== Nucleotides and central carbon metabolites in cultured human cells ==

Control cultured human cells, the comparison group in a study of adenylate kinase 4 knockdown, were extracted and analysed by HILIC LC-MS in negative mode. The panel covers adenine nucleotides, nicotinamide and flavin cofactors, and intermediates of glycolysis, the pentose phosphate pathway and the citric acid cycle. The study does not name the cell line.

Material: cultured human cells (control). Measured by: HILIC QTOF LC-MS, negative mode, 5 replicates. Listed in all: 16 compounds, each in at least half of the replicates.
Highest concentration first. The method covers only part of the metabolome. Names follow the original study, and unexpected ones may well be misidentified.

ATP; Citric acid; Malic acid; NADPH; Fructose 1,6-bisphosphate; ADP; 6-Phosphogluconic acid; NAD+; Glucose 6-phosphate; NADH; 3-Phosphoglyceric acid; AMP; Phosphoenolpyruvic acid; NADP+; FAD; Acetoacetyl-CoA.

ATP has a far larger share than ADP, which in turn exceeds AMP, as expected for cells with a high energy charge. NADPH has a much larger share than NADP+, consistent with the largely reduced state of the cytosolic NADP pool. Citrate and malate are the most prominent citric acid cycle intermediates in this panel.